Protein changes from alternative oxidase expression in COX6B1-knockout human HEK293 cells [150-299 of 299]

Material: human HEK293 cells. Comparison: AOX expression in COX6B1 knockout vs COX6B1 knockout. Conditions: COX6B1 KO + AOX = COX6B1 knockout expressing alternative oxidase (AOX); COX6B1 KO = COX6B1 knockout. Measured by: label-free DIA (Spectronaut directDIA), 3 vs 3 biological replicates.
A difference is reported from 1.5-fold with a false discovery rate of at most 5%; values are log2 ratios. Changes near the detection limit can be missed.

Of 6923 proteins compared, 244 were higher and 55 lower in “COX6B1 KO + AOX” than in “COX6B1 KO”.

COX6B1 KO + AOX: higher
symbol	protein	log2_fold_change
TRIM26	Tripartite motif-containing protein 26	+1.0
APP	Amyloid-beta precursor protein	+1.0
SCD	Stearoyl-CoA desaturase	+1.0
MEGF8	Multiple epidermal growth factor-like domains protein 8	+1.0
NTN1	Netrin-1	+0.9
EPHA7	Ephrin type-A receptor 7	+0.9
IL6ST	Interleukin-6 receptor subunit beta	+0.9
KGD4	Alpha-ketoglutarate dehydrogenase component 4	+0.9
CDCA7L	Cell division cycle-associated 7-like protein	+0.9
NBR1	Next to BRCA1 gene 1 protein	+0.9
TRIM36	E3 ubiquitin-protein ligase TRIM36	+0.9
GTPBP10	GTP-binding protein 10	+0.9
HLA-E	HLA class I histocompatibility antigen, alpha chain E	+0.9
ITGB4	Integrin beta-4	+0.9
IREB2	Iron-responsive element-binding protein 2	+0.9
CD320	CD320 antigen	+0.9
CNTN1	Contactin-1	+0.9
TIMP1	Metalloproteinase inhibitor 1	+0.9
IGFBP7	Insulin-like growth factor-binding protein 7	+0.9
IFT20	Intraflagellar transport protein 20 homolog	+0.9
TCEAL3	Transcription elongation factor A protein-like 3	+0.9
UMAD1	UBAP1-MVB12-associated (UMA)-domain containing protein 1	+0.9
PICK1	PRKCA-binding protein	+0.9
SEZ6L2	Seizure 6-like protein 2	+0.9
SDC1	Syndecan-1	+0.9
TXNDC15	Thioredoxin domain-containing protein 15	+0.9
SUOX	Sulfite oxidase, mitochondrial	+0.9
LYST	Lysosomal-trafficking regulator	+0.8
LAMB2	Laminin subunit beta-2	+0.8
NDUFB6	NADH dehydrogenase [ubiquinone] 1 beta subcomplex subunit 6	+0.8
CD63	CD63 antigen	+0.8
E2F7	Transcription factor E2F7	+0.8
GPC6	Glypican-6	+0.8
NDUFS7	NADH dehydrogenase [ubiquinone] iron-sulfur protein 7, mitochondrial	+0.8
UQCRB	Cytochrome b-c1 complex subunit 7	+0.8
SLC38A2	Sodium-coupled neutral amino acid symporter 2	+0.8
SERINC1	Serine incorporator 1	+0.8
LIMD2	LIM domain-containing protein 2	+0.8
ATF6B	Cyclic AMP-dependent transcription factor ATF-6 beta	+0.8
ERAP1	Endoplasmic reticulum aminopeptidase 1	+0.8
ETFDH	Electron transfer flavoprotein-ubiquinone oxidoreductase, mitochondrial	+0.8
B2M	Beta-2-microglobulin	+0.8
GPC4	Glypican-4	+0.8
STAT2	Signal transducer and activator of transcription 2	+0.8
NDUFA8	NADH dehydrogenase [ubiquinone] 1 alpha subcomplex subunit 8	+0.8
TCEAL4	Transcription elongation factor A protein-like 4	+0.8
WWC3	Protein WWC3	+0.8
NDUFS8	NADH dehydrogenase [ubiquinone] iron-sulfur protein 8, mitochondrial	+0.8
UQCRC2	Cytochrome b-c1 complex subunit 2, mitochondrial	+0.8
SLC7A2	Cationic amino acid transporter 2	+0.8
CRABP2	Cellular retinoic acid-binding protein 2	+0.8
NUCB1	Nucleobindin-1	+0.8
FEZ2	Fasciculation and elongation protein zeta-2	+0.8
CCNDBP1	Cyclin-D1-binding protein 1	+0.8
PRNP	Major prion protein	+0.8
IDI1	Isopentenyl-diphosphate Delta-isomerase 1	+0.8
GUF1	Translation factor GUF1, mitochondrial	+0.8
IFNGR1	Interferon gamma receptor 1	+0.8
NDUFB10	NADH dehydrogenase [ubiquinone] 1 beta subcomplex subunit 10	+0.7
SCIN	Scinderin	+0.7
LDLR	Low-density lipoprotein receptor	+0.7
SLC4A2	Anion exchange protein 2	+0.7
RPL37A	Large ribosomal subunit protein eL43	+0.7
TCAF1	TRPM8 channel-associated factor 1	+0.7
NDUFA3	NADH dehydrogenase [ubiquinone] 1 alpha subcomplex subunit 3	+0.7
HLA-A	HLA class I histocompatibility antigen, A alpha chain	+0.7
LHFPL2	LHFPL tetraspan subfamily member 2 protein	+0.7
COLEC12	Collectin-12	+0.7
QPCT	Glutaminyl-peptide cyclotransferase	+0.7
UBL3	Ubiquitin-like protein 3	+0.7
NEFH	Neurofilament heavy polypeptide	+0.7
SLC20A1	Sodium-dependent phosphate transporter 1	+0.7
CYBA	Cytochrome b-245 light chain	+0.7
ATP6AP1	V-type proton ATPase subunit S1	+0.7
STOM	Stomatin	+0.7
MT-CYB	Cytochrome b	+0.7
COA6	Cytochrome c oxidase assembly factor 6 homolog	+0.7
TCEAL1	Transcription elongation factor A protein-like 1	+0.7
JAK1	Tyrosine-protein kinase JAK1	+0.7
SDCBP	Syntenin-1	+0.7
DEGS1	Sphingolipid delta(4)-desaturase DES1	+0.7
STEAP3	Metalloreductase STEAP3	+0.7
FCGRT	IgG receptor FcRn large subunit p51	+0.7
NDUFB3	NADH dehydrogenase [ubiquinone] 1 beta subcomplex subunit 3	+0.7
GABARAPL2	Gamma-aminobutyric acid receptor-associated protein-like 2	+0.7
LAMA3	Laminin subunit alpha-3	+0.7
ETNK1	Ethanolamine kinase 1	+0.7
IFT57	Intraflagellar transport protein 57 homolog	+0.7
CD46	Membrane cofactor protein	+0.7
SCARB1	Scavenger receptor class B member 1	+0.7
SYTL4	Synaptotagmin-like protein 4	+0.7
TSPYL1	Testis-specific Y-encoded-like protein 1	+0.7
CAVIN1	Caveolae-associated protein 1	+0.7
KLHL11	Kelch-like protein 11	+0.7
FAM114A1	Protein NOXP20	+0.7
MRPS7	Small ribosomal subunit protein uS7m	+0.7
ECE1	Endothelin-converting enzyme 1	+0.7
TMLHE	Trimethyllysine dioxygenase, mitochondrial	+0.7
ATRN	Attractin	+0.7
IGSF3	Immunoglobulin superfamily member 3	+0.7
MTARC2	Mitochondrial amidoxime reducing component 2	+0.7
ECM1	Extracellular matrix protein 1	+0.7
GSTT2B	Glutathione S-transferase theta-2B	+0.7
KLHL22	Kelch-like protein 22	+0.7
UQCRQ	Cytochrome b-c1 complex subunit 8	+0.7
TGOLN2	Trans-Golgi network integral membrane protein 2	+0.7
CCPG1	Cell cycle progression protein 1	+0.6
APOBEC3B	DNA dC->dU-editing enzyme APOBEC-3B	+0.6
EPDR1	Mammalian ependymin-related protein 1	+0.6
LBH	Protein LBH	+0.6
NDUFS3	NADH dehydrogenase [ubiquinone] iron-sulfur protein 3, mitochondrial	+0.6
ARRB1	Beta-arrestin-1	+0.6
HSPB1	Heat shock protein beta-1	+0.6
MRPL14	Large ribosomal subunit protein uL14m	+0.6
SNX17	Sorting nexin-17	+0.6
GALNT6	Polypeptide N-acetylgalactosaminyltransferase 6	+0.6
CD9	CD9 antigen	+0.6
MDFIC	MyoD family inhibitor domain-containing protein	+0.6
NDUFS2	NADH dehydrogenase [ubiquinone] iron-sulfur protein 2, mitochondrial	+0.6
ZDHHC13	Palmitoyltransferase ZDHHC13	+0.6
UQCRC1	Cytochrome b-c1 complex subunit 1, mitochondrial	+0.6
CHCHD1	Small ribosomal subunit protein mS37	+0.6
NEK3	Serine/threonine-protein kinase Nek3	+0.6
COQ6	Ubiquinone biosynthesis monooxygenase COQ6, mitochondrial	+0.6
UBL5	Ubiquitin-like protein 5	+0.6
SULT1A1	Sulfotransferase 1A1	+0.6
PJA2	E3 ubiquitin-protein ligase Praja-2	+0.6
LIPA	Lysosomal acid lipase/cholesteryl ester hydrolase	+0.6
MVP	Major vault protein	+0.6
MRPL52	Large ribosomal subunit protein mL52	+0.6
PRKAR1A	cAMP-dependent protein kinase type I-alpha regulatory subunit	+0.6
KIF13B	Kinesin-like protein KIF13B	+0.6
FLCN	Folliculin	+0.6
AP1G2	AP-1 complex subunit gamma-like 2	+0.6
PCDHGC3	Protocadherin gamma-C3	+0.6
IFI30	Gamma-interferon-inducible lysosomal thiol reductase	+0.6
IRS4	Insulin receptor substrate 4	+0.6
NRCAM	Neuronal cell adhesion molecule	+0.6
ADAM17	Disintegrin and metalloproteinase domain-containing protein 17	+0.6
D2HGDH	D-2-hydroxyglutarate dehydrogenase, mitochondrial	+0.6
SDC2	Syndecan-2	+0.6
HMGCS1	Hydroxymethylglutaryl-CoA synthase, cytoplasmic	+0.6
MRPS18A	Large ribosomal subunit protein mL66	+0.6
ASF1B	Histone chaperone ASF1B	+0.6
KLHL13	Kelch-like protein 13	+0.6
PTPRS	Receptor-type tyrosine-protein phosphatase S	+0.6
OPTN	Optineurin	+0.6
ERAP2	Endoplasmic reticulum aminopeptidase 2	+0.6
NCSTN	Nicastrin	+0.6
EOGT	EGF domain-specific O-linked N-acetylglucosamine transferase	+0.6